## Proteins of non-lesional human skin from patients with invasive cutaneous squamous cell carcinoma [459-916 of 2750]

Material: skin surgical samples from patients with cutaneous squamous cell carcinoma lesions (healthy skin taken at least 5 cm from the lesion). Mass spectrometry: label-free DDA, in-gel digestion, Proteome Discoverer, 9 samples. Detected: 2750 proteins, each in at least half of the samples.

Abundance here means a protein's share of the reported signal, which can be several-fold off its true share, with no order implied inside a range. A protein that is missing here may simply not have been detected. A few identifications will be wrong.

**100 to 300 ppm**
• A2ML1 – Alpha-2-macroglobulin-like protein 1
• ABHD14B – Putative protein-lysine deacylase ABHD14B
• ACADM – Medium-chain specific acyl-CoA dehydrogenase, mitochondrial
• ACTA2 – Actin, aortic smooth muscle
• AK2 – Adenylate kinase 2, mitochondrial
• AK3 – GTP:AMP phosphotransferase AK3, mitochondrial
• ALDH3A1 – Aldehyde dehydrogenase, dimeric NADP-preferring
• ALOX15B – Polyunsaturated fatty acid lipoxygenase ALOX15B
• ANP32B – Acidic leucine-rich nuclear phosphoprotein 32 family member B
• ANPEP – Aminopeptidase N
• ANXA3 – Annexin A3
• ARHGAP1 – Rho GTPase-activating protein 1
• ARHGDIB – Rho GDP-dissociation inhibitor 2
• ARPC1B – Actin-related protein 2/3 complex subunit 1B
• ARPC3 – Actin-related protein 2/3 complex subunit 3
• ATIC – Bifunctional purine biosynthesis protein ATIC
• ATP1B3 – Sodium/potassium-transporting ATPase subunit beta-3
• ATP5F1C – ATP synthase F(1) complex subunit gamma, mitochondrial
• ATP5PB – ATP synthase peripheral stalk subunit b, mitochondrial
• BCAP31 – B-cell receptor-associated protein 31
• C1QC – Complement C1q subcomponent subunit C
• C5 – Complement C5
• CAPN2 – Calpain-2 catalytic subunit
• CAPZA1 – F-actin-capping protein subunit alpha-1
• CAPZA2 – F-actin-capping protein subunit alpha-2
• CAVIN1 – Caveolae-associated protein 1
• CCT7 – T-complex protein 1 subunit eta
• CD59 – CD59 glycoprotein
• CD9 – Tetraspanin
• COASY – Bifunctional coenzyme A synthase
• COL18A1 – Collagen alpha-1(XVIII) chain
• COPB1 – Coatomer subunit beta
• COX5B – Cytochrome c oxidase subunit 5B, mitochondrial
• CRYAB – Alpha-crystallin B chain
• CSE1L – Exportin-2
• CSRP1 – Cysteine and glycine-rich protein 1
• CST6 – Cystatin-M
• CTNND1 – Catenin delta-1
• CYB5R1 – NADH-cytochrome b5 reductase 1
• CYCS – Cytochrome c
• DBI – Acyl-CoA-binding protein
• DDX1 – ATP-dependent RNA helicase DDX1
• DDX17 – RNA helicase
• DLD – Dihydrolipoyl dehydrogenase, mitochondrial
• DSG3 – Desmoglein-3
• DSTN – Destrin
• ECH1 – Delta(3,5)-Delta(2,4)-dienoyl-CoA isomerase, mitochondrial
• ECHS1 – Enoyl-CoA hydratase, mitochondrial
• EEA1 – Early endosome antigen 1
• EEF1B2 – Elongation factor 1-beta
• EIF2S3 – Eukaryotic translation initiation factor 2 subunit 3
• EIF3C – Eukaryotic translation initiation factor 3 subunit C
• EIF3E – Eukaryotic translation initiation factor 3 subunit E
• EIF4G1 – Eukaryotic translation initiation factor 4 gamma 1
• EPRS1 – Bifunctional glutamate/proline--tRNA ligase
• ESD – S-formylglutathione hydrolase
• ESYT1 – Extended synaptotagmin-1
• ETFA – Electron transfer flavoprotein subunit alpha, mitochondrial
• FABP4 – Fatty acid-binding protein, adipocyte
• FABP7 – Fatty acid-binding protein, brain
• FBLN2 – Fibulin-2
• FHL1 – Four and a half LIM domains protein 1
• FLNC – Filamin-C
• FUBP3 – Far upstream element-binding protein 3
• GARS1 – Diadenosine tetraphosphate synthetase
• GGCT – Gamma-glutamylcyclotransferase
• GLO1 – Lactoylglutathione lyase
• GLOD4 – Glyoxalase domain-containing protein 4
• GM2A – Ganglioside GM2 activator
• GNAI2 – Guanine nucleotide-binding protein G(i) subunit alpha-2
• GNB2 – Guanine nucleotide-binding protein G(I)/G(S)/G(T) subunit beta-2
• GPD1 – Glycerol-3-phosphate dehydrogenase [NAD(+)], cytoplasmic
• GPNMB – Transmembrane glycoprotein NMB
• GRHPR – Glyoxylate reductase/hydroxypyruvate reductase
• H1-0 – Histone H1.0
• H1-5 – Histone H1.5
• H2AC20 – Histone H2A type 2-C
• H2AZ2 – Histone H2A.V
• H2BC21 – Histone H2B type 2-E
• H3-7 – Histone H3-7
• HADH – Hydroxyacyl-coenzyme A dehydrogenase, mitochondrial
• HAL – Histidine ammonia-lyase
• HEXB – Beta-hexosaminidase subunit beta
• HIBCH – 3-hydroxyisobutyryl-CoA hydrolase, mitochondrial
• HMGCS1 – Hydroxymethylglutaryl-CoA synthase, cytoplasmic
• HNRNPAB – Heterogeneous nuclear ribonucleoprotein A/B
• HNRNPK – Heterogeneous nuclear ribonucleoprotein K
• HNRNPL – Heterogeneous nuclear ribonucleoprotein L
• HNRNPR – Heterogeneous nuclear ribonucleoprotein R
• HNRNPUL2-BSCL2 – Heterogeneous nuclear ribonucleoprotein U-like protein 2
• HRG – Histidine-rich glycoprotein
• HSD17B10 – 3-hydroxyacyl-CoA dehydrogenase type-2
• HSD17B4 – Peroxisomal multifunctional enzyme type 2
• IARS1 – Isoleucine--tRNA ligase, cytoplasmic
• IGHV3OR16-9 – Immunoglobulin heavy variable 3/OR16-9 (non-functional)
• IGKV1D-33 – Immunoglobulin kappa variable 1-33
• IGKV3-20 – Immunoglobulin kappa variable 3-20
• IGKV3D-11 – Immunoglobulin kappa variable 3D-11
• IMPDH2 – Inosine-5'-monophosphate dehydrogenase
• ITGB1 – Integrin beta
• ITIH2 – Inter-alpha-trypsin inhibitor heavy chain H2
• KCTD12 – BTB/POZ domain-containing protein KCTD12
• KHSRP – Far upstream element-binding protein 2
• KIF5B – Kinesin-1 heavy chain
• KRT78 – Keratin, type II cytoskeletal 78
• KTN1 – Kinectin
• LAMP1 – Lysosome-associated membrane glycoprotein 1
• LXN – Latexin
• MAPK8IP3 – C-Jun-amino-terminal kinase-interacting protein 3
• ME1 – NADP-dependent malic enzyme
• METTL7A – Methyltransferase-like protein 7A
• MGST1 – Microsomal glutathione S-transferase 1
• MIX23 – Coiled-coil domain-containing protein 58
• MT-CO2 – Cytochrome c oxidase subunit 2
• MYH10 – Myosin-10
• MYH14 – Myosin-14
• MYLK – Myosin light chain kinase, smooth muscle
• MYO1D – Unconventional myosin-Id
• NAPA – Alpha-soluble NSF attachment protein
• NAPRT – Nicotinate phosphoribosyltransferase
• NARS1 – Asparagine--tRNA ligase, cytoplasmic
• NDUFS2 – NADH dehydrogenase [ubiquinone] iron-sulfur protein 2, mitochondrial
• NDUFV1 – NADH dehydrogenase [ubiquinone] flavoprotein 1, mitochondrial
• NIBAN2 – Protein Niban 2
• NNT – NAD(P) transhydrogenase, mitochondrial
• NUMA1 – Nuclear mitotic apparatus protein 1
• PDCD4 – Programmed cell death protein 4
• PDHA1 – Pyruvate dehydrogenase E1 component subunit alpha, somatic form, mitochondrial
• PDHB – Pyruvate dehydrogenase E1 component subunit beta, mitochondrial
• PEPD – Xaa-Pro dipeptidase
• PFKL – ATP-dependent 6-phosphofructokinase, liver type
• PGAM5 – Serine/threonine-protein phosphatase PGAM5, mitochondrial
• PGLS – 6-phosphogluconolactonase
• PLIN1 – Perilipin-1
• PML – Protein PML
• PPA1 – Inorganic pyrophosphatase
• PPM1G – Protein phosphatase 1G
• PRDX4 – Peroxiredoxin-4
• PRPF8 – Pre-mRNA-processing-splicing factor 8
• PSMA3 – Proteasome subunit alpha type-3
• PSMA4 – Proteasome subunit alpha type
• PSMB1 – Proteasome subunit beta type-1
• PSMC2 – 26S proteasome regulatory subunit 7
• PSMC4 – 26S proteasome regulatory subunit 6B
• PSMD13 – 26S proteasome non-ATPase regulatory subunit 13
• PSMD3 – 26S proteasome non-ATPase regulatory subunit 3
• PSMD5 – 26S proteasome non-ATPase regulatory subunit 5
• PSMD6 – 26S proteasome non-ATPase regulatory subunit 6
• PSME2 – Proteasome activator complex subunit 2
• PTBP1 – Polypyrimidine tract-binding protein 1
• PTGFRN – Prostaglandin F2 receptor negative regulator
• PYCARD – Apoptosis-associated speck-like protein containing a CARD
• PYGL – Glycogen phosphorylase, liver form
• QARS1 – Glutamine--tRNA ligase
• RAB14 – Ras-related protein Rab-14
• RAB2A – Ras-related protein Rab-2A
• RAD23B – UV excision repair protein RAD23 homolog B
• RARS1 – Arginine--tRNA ligase, cytoplasmic
• RBMX – RNA-binding motif protein, X chromosome
• RDH11 – Retinol dehydrogenase 11
• RNPEP – Aminopeptidase B
• RPL10 – 60S ribosomal protein L10
• RPL14 – Large ribosomal subunit protein eL14
• RPL15 – Ribosomal protein L15
• RPL18A – 60S ribosomal protein L18a
• RPL23 – Large ribosomal subunit protein uL14
• RPL26 – Large ribosomal subunit protein uL24
• RPL30 – 60S ribosomal protein L30
• RPS12 – Small ribosomal subunit protein eS12
• RPS19 – Small ribosomal subunit protein eS19
• RPS23 – Small ribosomal subunit protein uS12
• RPS7 – Small ribosomal subunit protein eS7
• RUVBL1 – RuvB-like 1
• S100A4 – Protein S100-A4
• SDHA – Succinate dehydrogenase [ubiquinone] flavoprotein subunit, mitochondrial
• SEPTIN11 – Septin
• SEPTIN7 – Septin-7
• SEPTIN9 – Septin-9
• SERPINB12 – Serpin B12
• SERPINH1 – Serpin H1
• SET – Protein SET
• SFXN3 – Sideroflexin-3
• SLC12A2 – Solute carrier family 12 member 2
• SLC25A1 – Tricarboxylate transport protein, mitochondrial
• SLC25A11 – Mitochondrial 2-oxoglutarate/malate carrier protein
• SLC4A1 – Band 3 anion transport protein
• SNRPD2 – Small nuclear ribonucleoprotein Sm D2
• SORD – Sorbitol dehydrogenase
• SQOR – Sulfide:quinone oxidoreductase, mitochondrial
• SRSF1 – Serine/arginine-rich splicing factor 1
• SSB – Lupus La protein
• SSBP1 – Single-stranded DNA-binding protein, mitochondrial
• SUCLG2 – Succinate--CoA ligase [GDP-forming] subunit beta, mitochondrial
• SYNCRIP – Heterogeneous nuclear ribonucleoprotein Q
• SYNM – Desmuslin, isoform CRA_a
• TECR – Very-long-chain enoyl-CoA reductase
• TGM3 – Protein-glutamine gamma-glutamyltransferase E
• THBS1 – Thrombospondin-1
• TMEM43 – Transmembrane protein 43
• TPP1 – Tripeptidyl-peptidase 1
• TUBB2A – Tubulin beta-2A chain
• TXNDC5 – Thioredoxin domain-containing protein 5
• UBE2N – Ubiquitin-conjugating enzyme E2 N
• UGGT1 – UDP-glucose:glycoprotein glucosyltransferase 1
• USO1 – General vesicular transport factor p115
• USP5 – Ubiquitin carboxyl-terminal hydrolase 5
• VARS1 – Valine--tRNA ligase
• VDAC3 – Non-selective voltage-gated ion channel VDAC3
• WARS1 – Tryptophan--tRNA ligase, cytoplasmic
• XPO1 – Exportin-1
• YWHAG – 14-3-3 protein gamma
• YWHAH – 14-3-3 protein eta

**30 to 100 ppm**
• A0A096LPI6 – Utp12 domain-containing protein
• A0A3B3ITX4 – Uncharacterized protein
• ACAD9 – Acyl-Coenzyme A dehydrogenase family, member 9, isoform CRA_b
• ACAT2 – Acetyl-CoA acetyltransferase, cytosolic
• ACOT1 – Acyl-coenzyme A thioesterase 1
• ACTG1 – Actin, cytoplasmic 2
• ADD1 – Alpha-adducin
• AGT – Angiotensinogen
• AKR1B1 – Aldo-keto reductase family 1 member B1
• AKR1C2 – Aldo-keto reductase family 1 member C2
• AKR1C3 – Aldo-keto reductase family 1 member C3
• ALDH1B1 – Aldehyde dehydrogenase X, mitochondrial
• ALDH4A1 – Delta-1-pyrroline-5-carboxylate dehydrogenase, mitochondrial
• ALDH6A1 – Methylmalonate-semialdehyde/malonate-semialdehyde dehydrogenase [acylating], mitochondrial
• AP1B1 – AP-1 complex subunit beta-1
• AP1G1 – AP-1 complex subunit gamma-1
• AP2A1 – AP-2 complex subunit alpha-1
• APEH – Acylamino-acid-releasing enzyme
• APEX1 – DNA repair nuclease/redox regulator APEX1
• API5 – Apoptosis inhibitor 5
• ARCN1 – Coatomer subunit delta
• ARF4 – ADP-ribosylation factor 4
• ARF5 – ADP-ribosylation factor 5
• ARL6IP5 – PRA1 family protein 3
• ARPC1A – Actin-related protein 2/3 complex subunit 1A
• ARPC5 – Actin-related protein 2/3 complex subunit 5
• ASPH – Aspartyl/asparaginyl beta-hydroxylase
• ASPRV1 – Retroviral-like aspartic protease 1
• ASS1 – Argininosuccinate synthase
• ATL3 – Atlastin-3
• ATP1B1 – Sodium/potassium-transporting ATPase subunit beta-1
• ATP5F1D – ATP synthase F(1) complex subunit delta, mitochondrial
• ATP5MF – ATP synthase F(0) complex subunit f, mitochondrial
• ATP6V1B2 – V-type proton ATPase subunit B, brain isoform
• ATP6V1E1 – V-type proton ATPase subunit E 1
• B2M – Beta-2-microglobulin
• BLVRA – Biliverdin reductase A
• BZW1 – eIF5-mimic protein 2
• C1QBP – Complement component 1 Q subcomponent-binding protein, mitochondrial
• C4BPA – C4b-binding protein alpha chain
• CAPZB – F-actin-capping protein subunit beta
• CAST – Calpain inhibitor
• CCAR2 – Cell cycle and apoptosis regulator protein 2
• CCT5 – T-complex protein 1 subunit epsilon
• CD109 – CD109 antigen
• CD44 – CD44 antigen
• CDC37 – Hsp90 co-chaperone Cdc37
• CDC42 – Cell division control protein 42 homolog
• CDH1 – Cadherin-1
• CDKN2A – Cyclin-dependent kinase inhibitor 2A
• CLEC3B – Tetranectin
• CMPK1 – UMP-CMP kinase
• COL17A1 – Collagen alpha-1(XVII) chain
• COL3A1 – Collagen alpha-1(III) chain
• COPB2 – Coatomer subunit beta'
• COPG1 – Coatomer subunit gamma-1
• CORO1C – Coronin-1C
• COTL1 – Coactosin-like protein
• CPA4 – Carboxypeptidase A4
• CPNE3 – Copine-3
• CRYZ – Quinone oxidoreductase
• CTNNB1 – Catenin beta-1
• CTSB – Cathepsin B
• CTSC – Dipeptidyl peptidase 1
• CYC1 – Cytochrome c1, heme protein, mitochondrial
• CYFIP1 – Cytoplasmic FMR1-interacting protein 1
• CYRIB – CYFIP-related Rac1 interactor B
• DCTN1 – Dynactin subunit 1
• DCTN2 – Dynactin subunit 2
• DCXR – L-xylulose reductase
• DDOST – Dolichyl-diphosphooligosaccharide--protein glycosyltransferase 48 kDa subunit
• DDX5 – DEAD box protein 5
• DHCR24 – Delta(24)-sterol reductase
• DHCR7 – 7-dehydrocholesterol reductase
• DHX15 – ATP-dependent RNA helicase DHX15
• DLAT – Acetyltransferase component of pyruvate dehydrogenase complex
• DNM1L – Dynamin-1-like protein
• DPP3 – Dipeptidyl peptidase 3
• DSC1 – Desmocollin-1
• ECI1 – Enoyl-CoA delta isomerase 1, mitochondrial
• EFHD2 – EF-hand domain-containing protein D2
• EHD1 – EH domain-containing protein 1
• EHD4 – EH domain-containing protein 4
• EIF2S1 – Eukaryotic translation initiation factor 2 subunit 1
• EIF3B – Eukaryotic translation initiation factor 3 subunit B
• EIF3I – Eukaryotic translation initiation factor 3 subunit I
• EIF4G2 – Eukaryotic translation initiation factor 4 gamma 2
• EIF6 – Eukaryotic translation initiation factor 6
• EML2 – Echinoderm microtubule-associated protein-like 2
• ERP29 – Endoplasmic reticulum resident protein 29
• ETF1 – Eukaryotic peptide chain release factor subunit 1
• F2 – Prothrombin
• FARSB – Phenylalanine--tRNA ligase beta subunit
• FBL – rRNA 2'-O-methyltransferase fibrillarin
• FERMT3 – Fermitin family homolog 3
• FKBP1A – Peptidyl-prolyl cis-trans isomerase FKBP1A
• FLG2 – Filaggrin-2
• FUBP1 – Far upstream element-binding protein 1
• FUS – RNA-binding protein FUS
• GDI1 – Rab GDP dissociation inhibitor alpha
• GNB1 – Guanine nucleotide-binding protein G(I)/G(S)/G(T) subunit beta-1
• GSS – Glutathione synthetase
• GSTK1 – Glutathione S-transferase kappa 1
• GSTM3 – Glutathione S-transferase Mu 3
• H3BNC9 – 40S ribosomal protein S17
• HARS1 – Histidine--tRNA ligase, cytoplasmic
• HDGF – Hepatoma-derived growth factor
• HDLBP – Vigilin
• HINT1 – Histidine triad nucleotide-binding protein 1
• HMGB1 – High mobility group protein B1
• HSD17B12 – Very-long-chain 3-oxoacyl-CoA reductase
• HUWE1 – E3 ubiquitin-protein ligase HUWE1
• HYOU1 – Hypoxia up-regulated protein 1
• IGHG4 – Immunoglobulin heavy constant gamma 4
• IPO4 – Importin-4
• IQGAP2 – Ras GTPase-activating-like protein IQGAP2
• ITIH1 – Inter-alpha-trypsin inhibitor heavy chain H1
• ITIH4 – ITIH4 protein
• KARS1 – Lysine--tRNA ligase
• KLK10 – Kallikrein-10
• KRT3 – Keratin, type II cytoskeletal 3
• KRT80 – Keratin, type II cytoskeletal 80
• KRT85 – Keratin, type II cuticular Hb5
• KRT86 – Keratin, type II cuticular Hb6
• LAMB2 – Laminin subunit beta-2
• LAMP2 – Lysosome-associated membrane glycoprotein 2
• LGALS3BP – Galectin-3-binding protein
• LIG3 – DNA ligase 3
• LMAN1 – Protein ERGIC-53
• LRP1 – Prolow-density lipoprotein receptor-related protein 1
• LRRC47 – Leucine-rich repeat-containing protein 47
• LRRC59 – Leucine-rich repeat-containing protein 59
• MACF1 – Microtubule-actin cross-linking factor 1, isoforms 1/2/3/5
• MAP4 – Microtubule-associated protein 4
• MAPK1 – Mitogen-activated protein kinase 1
• MATR3 – Matrin-3
• MCCC2 – Methylcrotonoyl-CoA carboxylase beta chain, mitochondrial
• MT-ATP6 – ATP synthase F(0) complex subunit a
• MT-ND5 – NADH-ubiquinone oxidoreductase chain 5
• MTCH2 – Mitochondrial carrier homolog 2
• MYADM – Myeloid-associated differentiation marker
• MYL12B – Myosin regulatory light chain 12B
• NACA – Nascent polypeptide-associated complex subunit alpha
• NCCRP1 – F-box only protein 50
• NDRG1 – Protein NDRG1
• NDRG2 – Protein NDRG2
• NDUFA4 – Cytochrome c oxidase subunit NDUFA4
• NDUFV2 – NADH dehydrogenase [ubiquinone] flavoprotein 2, mitochondrial
• NONO – Non-POU domain-containing octamer-binding protein
• NOP56 – Nucleolar protein 56
• NSDHL – Sterol-4-alpha-carboxylate 3-dehydrogenase, decarboxylating
• NSFL1C – NSFL1 cofactor p47
• NUTF2 – Nuclear transport factor 2
• ORM2 – Alpha-1-acid glycoprotein 2
• OTUB1 – Ubiquitin thioesterase
• PAFAH1B1 – Platelet-activating factor acetylhydrolase IB subunit beta
• PAICS – AIR carboxylase
• PARVA – Alpha-parvin
• PCBP2 – Poly(rC)-binding protein 2
• PCYOX1 – Prenylcysteine oxidase 1
• PDLIM1 – PDZ and LIM domain protein 1
• PEDS1-UBE2V1 – HCG2044781
• PFKP – ATP-dependent 6-phosphofructokinase, platelet type
• PGRMC1 – Membrane-associated progesterone receptor component 1
• PGRMC2 – Membrane-associated progesterone receptor component 2
• PLA2G2A – Phospholipase A2
• PLD3 – 5'-3' exonuclease PLD3
• PLG – Plasminogen
• PLIN4 – Perilipin-4
• PNP – Purine nucleoside phosphorylase
• PPA2 – Inorganic pyrophosphatase 2, mitochondrial
• PPP1CA – Serine/threonine-protein phosphatase PP1-alpha catalytic subunit
• PRKAR2A – cAMP-dependent protein kinase type II-alpha regulatory subunit
• PRPF19 – Pre-mRNA-processing factor 19
• PSMB2 – Proteasome subunit beta type-2
• PSMB4 – Proteasome subunit beta type-4
• PSMB6 – Proteasome subunit beta type-6
• PSMC1 – 26S proteasome regulatory subunit 4
• PSMC3 – 26S proteasome regulatory subunit 6A
• PSMC5 – 26S proteasome regulatory subunit 8
• PSMC6 – 26S proteasome regulatory subunit 10B
• PSMD1 – 26S proteasome non-ATPase regulatory subunit 1
• PSMD12 – 26S proteasome non-ATPase regulatory subunit 12
• PTGES3 – Prostaglandin E synthase 3
• PTPA – Serine/threonine-protein phosphatase 2A activator
• RAB10 – Ras-related protein Rab-10
• RAC1 – Ras-related C3 botulinum toxin substrate 1
• RALY – RNA-binding protein Raly
• RNASE4 – Ribonuclease 4
• RO60 – RNA-binding protein RO60
• RPA1 – Replication protein A 70 kDa DNA-binding subunit
• RPL17 – 60S ribosomal protein L17
• RPL19 – Ribosomal protein L19
• RPL21 – 60S ribosomal protein L21
• RPL34 – Large ribosomal subunit protein eL34
• RPL35 – Large ribosomal subunit protein uL29
• RPL36 – Large ribosomal subunit protein eL36
• RPS10 – Small ribosomal subunit protein eS10
• RPS28 – Small ribosomal subunit protein eS28
• RSU1 – Ras suppressor protein 1
• RTN3 – Reticulon-3
• S100A7 – Protein S100-A7
• SAR1A – Small COPII coat GTPase SAR1A
• SCARB2 – Lysosome membrane protein 2
• SCP2 – Sterol carrier protein 2
• SEC22B – Vesicle-trafficking protein SEC22b
• SEC24C – Protein transport protein Sec24C
• SEC31A – Protein transport protein Sec31A
• SEC61A1 – Protein transport protein Sec61 subunit alpha isoform 1
• SEPTIN8 – Septin
• SERPINB4 – Serpin B4
• SERPINB6 – Serpin B6
• SERPIND1 – Heparin cofactor 2
• SF3B1 – Splicing factor 3B subunit 1
• SHMT2 – Serine hydroxymethyltransferase, mitochondrial
• SLC25A6 – ADP/ATP translocase 3
• SLC3A2 – 4F2 cell-surface antigen heavy chain
• SNRNP200 – U5 small nuclear ribonucleoprotein 200 kDa helicase
• SNRPB – Small nuclear ribonucleoprotein-associated proteins B and B'
• SNRPD1 – Small nuclear ribonucleoprotein Sm D1
• SNRPD3 – Small nuclear ribonucleoprotein Sm D3
• STAT3 – Signal transducer and activator of transcription 3
• STT3A – Dolichyl-diphosphooligosaccharide--protein glycosyltransferase subunit STT3A
• SUCLG1 – Succinate--CoA ligase [ADP/GDP-forming] subunit alpha, mitochondrial
• SUMO2 – Small ubiquitin-related modifier 2
• SUPT16H – FACT complex subunit SPT16
• SYNGR2 – Synaptogyrin-2
• TACSTD2 – Tumor-associated calcium signal transducer 2
• TCHH – Trichohyalin
• THY1 – Thy-1 antigen
• TMED10 – Transmembrane emp24 domain-containing protein 10
• TMED9 – Transmembrane emp24 domain-containing protein 9
• TMEM109 – Voltage-gated monoatomic cation channel TMEM109
• TMEM33 – Transmembrane protein 33
• TNKS1BP1 – 182 kDa tankyrase-1-binding protein
• TPR – Nucleoprotein TPR
• TPT1 – Translationally-controlled tumor protein
• TRIM28 – Transcription intermediary factor 1-beta
• TSN – Translin
• TSPO – Translocator protein
• TTLL12 – Tubulin--tyrosine ligase-like protein 12
• TXNL1 – Thioredoxin-like protein 1
• UBE2L3 – Ubiquitin-conjugating enzyme E2 L3
• UPF1 – Regulator of nonsense transcripts 1
• UQCRFS1 – Cytochrome b-c1 complex subunit Rieske, mitochondrial
• USP14 – Ubiquitin carboxyl-terminal hydrolase 14